Homo sapiens MPI (Mannose-6-phosphate isomerase) (entries 1 to 256 of 770)

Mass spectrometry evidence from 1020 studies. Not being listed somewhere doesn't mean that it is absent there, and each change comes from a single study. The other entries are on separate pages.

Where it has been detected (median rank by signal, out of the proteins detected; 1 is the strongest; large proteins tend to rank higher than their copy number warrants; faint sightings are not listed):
  JJN-3 cells | rank 110 of 8400 (1 study)
  NCI-H929 cells | rank 280 of 8500 (1 study)
  placenta barrier model | rank 370 of 7000 (1 study)
  seminal plasma | rank 130 of 780 (1 study)
  semen | rank 220 of 1800 (1 study)
  prostate tumor orthograft (Homo sapiens with Mus musculus) | rank 320 of 3000 (1 study)
  articular chondrocytes | rank 530 of 7200 (1 study)
  retinal pigment epithelium | rank 530 of 7100 (1 study)
  soleus muscle | rank 440 of 4700 (2 studies, 130 to 760)
  left atrium | rank 660 of 5300 (1 study)
  prostate cancer organoids | rank 770 of 7100 (1 study)
  HEK293 Flp-In cells | rank 850 of 8400 (1 study)
  dorsolateral prefrontal cortex | rank 500 of 2800 (1 study)
  Flp-In 293 cells | rank 820 of 7700 (1 study)
  naive T cells | rank 770 of 5400 (1 study)
  memory T cells | rank 790 of 5500 (1 study)
  right ventricle myocardium | rank 580 of 2600 (1 study)
  brainstem | rank 720 of 4000 (1 study)
  LS1034 cells | rank 1000 of 7900 (1 study)
  type 2 skeletal muscle fibers | rank 530 of 1900 (1 study)
  skeletal muscle fibers | rank 570 of 2200 (5 studies, 490 to 850)
  mammary xenograft tumor (Homo sapiens with Mus musculus) | rank 1100 of 8100 (1 study)
  premotor cortex | rank 760 of 3700 (1 study)
  olfactory bulb | rank 690 of 3000 (2 studies, 600 to 780)
  2-cell embryo | rank 980 of 6100 (1 study)
  Huh7 xenograft tumor (Homo sapiens with Mus musculus) | rank 860 of 4400 (1 study)
  HEK293T cells (Homo sapiens with Severe acute respiratory syndrome coronavirus 2) | rank 940 of 5200 (1 study)
  right atrium | rank 940 of 5200 (2 studies, 750 to 1100)
  sperm | rank 750 of 3300 (8 studies, middle half 530 to 960)
  cerebellum | rank 800 of 3700 (5 studies, 420 to 990)
  OPM-2 cells | rank 1200 of 8100 (1 study)
  hippocampus | rank 850 of 4100 (3 studies, 620 to 890)
  LP-1 cells | rank 1200 of 8100 (1 study)
  skeletal muscle | rank 630 of 2100 (17 studies, middle half 500 to 850)
  NCI-H660 cells | rank 1300 of 9500 (1 study)
  thyroid gland | rank 880 of 4000 (1 study)
  temporal lobe | rank 860 of 3800 (1 study)
  substantia nigra | rank 980 of 4800 (3 studies, 820 to 1300)
  left ventricle | rank 1000 of 5000 (5 studies, 590 to 1400)
  stem cell-derived cardiomyocyte aggregates | rank 900 of 4000 (1 study)
  organotypic epidermis | rank 1200 of 6700 (1 study)
  germinal vesicle oocytes | rank 1100 of 6000 (1 study)
  frontal cortex | rank 880 of 3700 (5 studies, 400 to 2100)
  conventional CD4+ T cells | rank 790 of 3000 (1 study)
  tear fluid | rank 810 of 3000 (5 studies, 590 to 1200)
  medulla oblongata | rank 800 of 2900 (1 study)
  peripheral blood leukocytes | rank 940 of 4100 (1 study)
  amygdala | rank 610 of 1700 (1 study)
  choroid plexus organoids | rank 1200 of 6300 (1 study)
  cultured adipocytes | rank 1200 of 6000 (1 study)
  type 1 skeletal muscle fibers | rank 650 of 1900 (1 study)
  white matter | rank 760 of 2600 (3 studies, 720 to 1400)
  heart left ventricle | rank 850 of 3100 (5 studies, 600 to 1600)
  regulatory T cells | rank 870 of 3100 (1 study)
  intestinal epithelial cell monolayers | rank 1200 of 5500 (1 study)
  UPMM2 cells | rank 870 of 3000 (1 study)
  QBI-293 cells | rank 1300 of 7000 (1 study)
  KM12C cells | rank 1300 of 6800 (1 study)
  kidney tubulointerstitium | rank 1300 of 6800 (1 study)
  HEK293T cells | rank 1200 of 5300 (46 studies, middle half 850 to 1700)
  brain | rank 1100 of 4700 (5 studies, 210 to 1700)
  jejunal enterocytes | rank 1300 of 6200 (1 study)
  Ewing sarcoma xenograft tumors (Homo sapiens with Mus musculus) | rank 1200 of 5600 (1 study)
  fibroblasts (Homo sapiens with Murine respirovirus) | rank 1400 of 7300 (1 study)
  CD3+ T cells | rank 930 of 3100 (1 study)
  LNCaP cells | rank 1200 of 5000 (8 studies, middle half 870 to 1300)
  CD34+ hematopoietic stem/progenitor cells | rank 1400 of 7000 (1 study)
  CD4+CCR6+ T cells | rank 1200 of 5000 (1 study)
  HFFF-TERT fibroblasts (Homo sapiens with human cytomegalovirus) | rank 1300 of 5800 (1 study)
  mobilized peripheral blood CD34+ cells | rank 1500 of 8300 (1 study)
  HMy2.C1R cells | rank 1500 of 7700 (1 study)
  glioblastoma tumor | rank 970 of 3100 (1 study)
  telencephalic organoids | rank 1300 of 5900 (1 study)
  parietal cortex | rank 1100 of 3700 (1 study)
  cerebellar cortex | rank 680 of 1500 (1 study)
  lentoid bodies | rank 1600 of 8700 (1 study)
  colon | rank 1200 of 4800 (3 studies, 970 to 2500)
  H441 cells | rank 1600 of 7700 (2 studies, 1100 to 2000)
  occipital cortex | rank 1100 of 3800 (1 study)
  jejunal mucosa | rank 1400 of 6400 (1 study)
  prostate tumor xenograft | rank 700 of 1500 (1 study)
  pancreas | rank 1100 of 3600 (6 studies, 680 to 2700)
  skeletal muscle myotubes | rank 1100 of 3400 (2 studies, 680 to 1400)
  skin organoid epidermis | rank 1500 of 7100 (1 study)
  HK-2 cells (Homo sapiens with Severe acute respiratory syndrome coronavirus 2) | rank 1200 of 4300 (1 study)
  HFFF-TERT fibroblasts (Homo sapiens with Human betaherpesvirus 5) | rank 1500 of 7000 (2 studies, 1500 to 1600)
  iPSC-derived microglia | rank 1500 of 6500 (3 studies, 1400 to 1600)
  thymus | rank 1000 of 3100 (1 study)
  VCaP cells | rank 1500 of 6300 (2 studies, 1400 to 1500)
  THP-1 macrophages (Homo sapiens with Vaccinia virus) | rank 1600 of 7200 (1 study)
  synovial fibroblasts | rank 1400 of 6000 (1 study)
  left ventricle myocardium | rank 980 of 2700 (2 studies, 570 to 1400)
  fibroblasts (Homo sapiens with human cytomegalovirus) | rank 1500 of 6600 (1 study)
  lens | rank 590 of 980 (1 study)
  MDA-MB-231-LM2 cells | rank 1400 of 5600 (1 study)
  muscle-tendon tissue | rank 1000 of 3000 (1 study)
  tonsil | rank 1100 of 3600 (2 studies, 1100 to 1200)
  bone marrow mesenchymal stromal cells | rank 1400 of 5800 (1 study)
  tear fluid and conjunctival cells | rank 620 of 1100 (1 study)
  HepAD38 cells | rank 1300 of 4400 (1 study)
  hippocampal graft (Homo sapiens with Mus musculus) | rank 1700 of 7600 (1 study)
  293T cells (Homo sapiens with Severe acute respiratory syndrome coronavirus 2) | rank 1700 of 7600 (1 study)
  jejunal enteroids | rank 1600 of 6700 (1 study)
  dermal interstitial fluid | rank 690 of 1300 (1 study)
  SK-BR-3 cells | rank 1400 of 5600 (3 studies, 1400 to 2300)
  HCC1937 cells | rank 1200 of 4100 (1 study)
  KM12SM cells | rank 1600 of 6700 (1 study)
  cerebral cortex | rank 1400 of 5500 (5 studies, 750 to 1700)
  granulosa cells | rank 1200 of 4000 (4 studies, 940 to 1500)
  SW480 cells | rank 1700 of 7400 (6 studies, 1300 to 5100)
  epithelial cells | rank 1100 of 2900 (1 study)
  HEK293 cells | rank 1500 of 6000 (46 studies, middle half 1200 to 1800)
  iPSC-derived macrophages | rank 1300 of 4500 (4 studies, 570 to 2600)
  hESC-derived organoids | rank 1700 of 7200 (1 study)
  pancreatic cancer cell lines | rank 1200 of 3500 (1 study)
  enteroids | rank 1600 of 6300 (1 study)
  spleen | rank 1100 of 3200 (1 study)
  LS180 cells | rank 2100 of 11000 (1 study)
  dentate gyrus | rank 1400 of 4900 (1 study)
  prostate | rank 1000 of 2500 (3 studies, 620 to 2400)
  NALM-6 cells | rank 1800 of 8100 (1 study)
  CD4+ T cells | rank 1500 of 5300 (2 studies, 1400 to 1500)
  retina | rank 1300 of 4100 (2 studies, 780 to 1800)
  293T cells | rank 1500 of 5400 (2 studies, 1300 to 1700)
  IGROV1 cells | rank 1500 of 5200 (1 study)
  kidney | rank 1300 of 4200 (4 studies, 1000 to 2300)
  iPSC-derived midbrain dopaminergic neurons | rank 1700 of 6800 (2 studies, 1500 to 1900)
  cortical organoids | rank 1400 of 4900 (4 studies, 1300 to 1800)
  luminal progenitor cells | rank 1600 of 5800 (1 study)
  meningioma | rank 960 of 2100 (1 study)
  umbilical vein endothelial cells | rank 1600 of 5900 (3 studies, 1400 to 1900)
  Expi293F cells | rank 1200 of 3400 (1 study)
  peripheral blood mononuclear cells | rank 1600 of 5900 (5 studies, 1300 to 2200)
  chronic lymphocytic leukemia cells | rank 1300 of 3800 (3 studies, 980 to 1700)
  T47D cells | rank 1400 of 4300 (8 studies, middle half 860 to 1900)
  AML blasts | rank 1600 of 5800 (2 studies, 1200 to 2100)
  trophectoderm stem cells | rank 1200 of 3000 (1 study)
  high-grade glioma | rank 1400 of 4600 (1 study)
  3D intestinal model (Homo sapiens with Entamoeba histolytica) | rank 750 of 1200 (1 study)
  ovarian tumor | rank 1900 of 7300 (3 studies, 1600 to 2700)
  prefrontal cortex | rank 880 of 1600 (3 studies, 290 to 1800)
  intestinal organoid monolayers (Homo sapiens with microbial community) | rank 1700 of 6300 (1 study)
  T-REx-293 cells | rank 1800 of 7100 (2 studies, 1500 to 2200)
  iris | rank 1200 of 2800 (1 study)
  blood platelets | rank 1300 of 3700 (2 studies)
  exocrine pancreas | rank 1700 of 5800 (2 studies, 1600 to 1700)
  A375 cells | rank 1700 of 5800 (13 studies, middle half 1300 to 2300)
  testis | rank 1700 of 5700 (1 study)
  motor cortex | rank 1200 of 3000 (1 study)
  kidney cortex | rank 1500 of 4600 (2 studies, 1300 to 1800)
  right atrial appendage | rank 1400 of 3900 (1 study)
  BJ fibroblasts | rank 1100 of 2500 (1 study)
  perirhinal cortex | rank 1600 of 4900 (1 study)
  cardiac organoids | rank 1600 of 5200 (2 studies, 1500 to 1800)
  OVCAR-8 cells | rank 1800 of 6000 (3 studies, 1500 to 2500)
  LNCaP-abl cells | rank 990 of 1900 (1 study)
  B-ALL cells | rank 980 of 1800 (1 study)
  blastocyst | rank 1800 of 5800 (1 study)
  ME-1 cells | rank 1800 of 5800 (1 study)
  middle temporal gyrus | rank 1300 of 3200 (1 study)
  cartilage chondrocytes | rank 1300 of 3100 (1 study)
  RC-K8 cells | rank 2100 of 7800 (1 study)
  entorhinal cortex | rank 1600 of 4800 (1 study)
  thyroid | rank 1000 of 1900 (1 study)
  cerebral organoids | rank 1800 of 6100 (7 studies, 460 to 2400)
  liver metastasis | rank 2000 of 7000 (1 study)
  iPSC-derived cardiac cells | rank 1900 of 6800 (1 study)
  microglia | rank 2000 of 7200 (1 study)
  THP-1 macrophages | rank 1800 of 5500 (5 studies, 1300 to 3200)
  SW620 cells | rank 1900 of 6700 (4 studies, 1700 to 2700)
  ocular surface | rank 940 of 1600 (1 study)
  CD8+ T cells | rank 1200 of 2600 (3 studies, 810 to 1300)
  BT-474 cells | rank 1800 of 5800 (4 studies, 1100 to 2400)
  umbilical cord blood | rank 1100 of 2200 (1 study)
  HEK293A cells | rank 1600 of 4400 (1 study)
  double-positive cells | rank 1800 of 5800 (1 study)
  RPMI-8226 cells | rank 1700 of 4900 (3 studies, 1000 to 2000)
  D283 Med cells | rank 2300 of 9600 (1 study)
  lymphoma cell lines | rank 2300 of 9100 (1 study)
  exocrine pancreas parenchyma | rank 1800 of 5900 (1 study)
  neural progenitor cells | rank 1900 of 6500 (4 studies, 1500 to 5000)
  sensorimotor cortex | rank 1400 of 3200 (1 study)
  glioblastoma cells | rank 1900 of 6400 (5 studies, 1100 to 3400)
  leukemic stem/progenitor cells | rank 2100 of 7800 (1 study)
  LPS141 cells | rank 2000 of 6600 (1 study)
  HEL92.1.7 cells | rank 1900 of 5800 (1 study)
  A673 cells | rank 1900 of 5900 (2 studies, 1700 to 2100)
  subcutaneous adipose tissue | rank 1700 of 4800 (2 studies, 1200 to 2200)
  GAMG cells | rank 2100 of 7000 (2 studies, 1600 to 2600)
  HCA2 fibroblasts | rank 1100 of 2000 (1 study)
  primary hepatocytes | rank 1800 of 4900 (3 studies, 1000 to 1900)
  liver | rank 1700 of 4800 (16 studies, middle half 1200 to 2000)
  meninges | rank 1200 of 2400 (1 study)
  Panc 10.05 cells | rank 1900 of 5500 (1 study)
  MDA-MB-415 cells | rank 1600 of 4000 (1 study)
  A549-hACE2 cells | rank 2100 of 6700 (1 study)
  CD8+ T cell clones | rank 1300 of 2800 (1 study)
  lymph node | rank 1100 of 2000 (1 study)
  iPSC-derived neuronal cells | rank 2200 of 7600 (1 study)
  hepatocytes | rank 1600 of 3800 (6 studies, 1400 to 3000)
  OCI-AML2 cells | rank 1900 of 5200 (2 studies, 1600 to 2100)
  femoral artery | rank 1600 of 3600 (1 study)
  U251 cells | rank 2100 of 6600 (2 studies, 1800 to 2400)
  urinary bladder | rank 1800 of 4600 (1 study)
  Ramos cells | rank 2100 of 6600 (3 studies, 1800 to 2200)
  neurons | rank 2000 of 5800 (1 study)
  prostate cancer cells | rank 2600 of 9600 (1 study)
  MOLT-4 cells | rank 2000 of 5600 (2 studies, 1600 to 2400)
  colon mucosa | rank 1600 of 3700 (4 studies, 1400 to 2500)
  Jurkat cells | rank 2100 of 6500 (15 studies, middle half 1800 to 3200)
  LX-2 cells | rank 2300 of 7300 (2 studies, 1900 to 2600)
  PANC-1 and stellate cell co-culture | rank 1200 of 2200 (1 study)
  AML cells | rank 2000 of 5800 (4 studies, 1200 to 2700)
  MV4-11 cells | rank 2200 of 7000 (4 studies, 640 to 2800)
  myotubes | rank 1600 of 3500 (2 studies, 1400 to 1800)
  MM.1S cells | rank 2000 of 5600 (8 studies, middle half 1500 to 2400)
  colon goblet cells | rank 2200 of 6800 (1 study)
  ML-2 cells | rank 2000 of 5800 (1 study)
  iPSC-derived cardiomyocytes | rank 2100 of 6100 (6 studies, 820 to 2600)
  renal proximal tubular epithelial cells | rank 2400 of 7500 (1 study)
  SUM159PT cells | rank 2000 of 5600 (5 studies, 1700 to 2300)
  carotid artery | rank 1300 of 2200 (1 study)
  anus | rank 1400 of 2600 (1 study)
  GSC456 glioblastoma stem cells | rank 2300 of 7000 (1 study)
  renal proximal tubular epithelial cells (Homo sapiens with BK polyomavirus) | rank 2400 of 7500 (1 study)
  HaCaT cells | rank 2100 of 5800 (5 studies, 1100 to 2600)
  COR-L24 cells | rank 2500 of 8500 (1 study)
  pancreatic islets | rank 2000 of 5200 (2 studies, 1100 to 2900)
  A549-hACE2 cells (Homo sapiens with Severe acute respiratory syndrome coronavirus 2) | rank 2200 of 6700 (1 study)
  thoracic aorta | rank 2300 of 6800 (1 study)
  brown adipocytes | rank 1500 of 3100 (1 study)
  iPSC-derived astrocytes | rank 2300 of 6800 (4 studies, 1600 to 3600)
  pancreatic tumor | rank 2400 of 7600 (3 studies, 1800 to 2500)
  UPMM3 cells | rank 1600 of 3200 (1 study)
  adrenal gland | rank 2200 of 6300 (3 studies, 1800 to 3800)
  iPSC-derived astrocytes (Homo sapiens with JC polyomavirus) | rank 2400 of 7600 (1 study)
  lung tumor | rank 1900 of 4700 (5 studies, 1400 to 3500)
  SK-N-BE(2)-C cells | rank 1900 of 4700 (1 study)
  infrarenal aorta | rank 1400 of 2300 (1 study)
  paraganglioma | rank 1700 of 3500 (1 study)
  HFFF-TERT fibroblasts | rank 2300 of 6900 (2 studies, 1900 to 2800)
  cancer-associated fibroblasts | rank 2300 of 6700 (2 studies, 2100 to 2600)
  cancer cell lines | rank 2400 of 6900 (2 studies, 2200 to 2500)
  amnion | rank 1300 of 2100 (1 study)
  HMC3 cells | rank 2600 of 8100 (2 studies, 1700 to 3400)
  VL-17A cells | rank 2200 of 6100 (1 study)
  cultured cancer cells | rank 2600 of 8300 (1 study)
  Panc-1 cells | rank 2200 of 6200 (6 studies, 1200 to 3400)
  peripheral blood leukemia cells | rank 2100 of 5600 (3 studies, 2000 to 3200)
  differentiated neurons | rank 1600 of 3200 (1 study)
  MCF-7 cells | rank 2300 of 6400 (21 studies, middle half 1900 to 3100)
  OMM2.5 cells | rank 1700 of 3400 (1 study)
  lung microvascular endothelial cells | rank 1900 of 4600 (1 study)
  neutrophils | rank 1800 of 4000 (2 studies, 1800 to 1900)
  bronchial epithelial cells (Homo sapiens with Severe acute respiratory syndrome-related coronavirus) | rank 2100 of 5400 (1 study)
  MKL-1 cells (Homo sapiens with Merkel cell polyomavirus) | rank 1800 of 3900 (1 study)